== Efs, Embryonal Fyn-associated substrate in Rattus norvegicus [B1WBZ1] ==

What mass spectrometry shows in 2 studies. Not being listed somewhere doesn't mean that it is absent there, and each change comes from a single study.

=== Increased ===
neonatal rat ventricular myocytes in culture | Tbx18 transduction vs GFP transduction | 1.6× (n=5)

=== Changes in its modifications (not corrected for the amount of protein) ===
S298 phosphorylation (B1WBZ1): differentiated rat L6 myotubes | DNP vs untreated | 1.8× higher (n=4)
S298 phosphorylation (B1WBZ1): differentiated rat L6 myotubes | hyperosmotic stress vs untreated | 3.5× higher (n=3)
S301 phosphorylation (B1WBZ1): differentiated rat L6 myotubes | DNP vs untreated | 1.8× higher (n=4)
S301 phosphorylation (B1WBZ1): differentiated rat L6 myotubes | hyperosmotic stress vs untreated | 3.4× higher (n=3)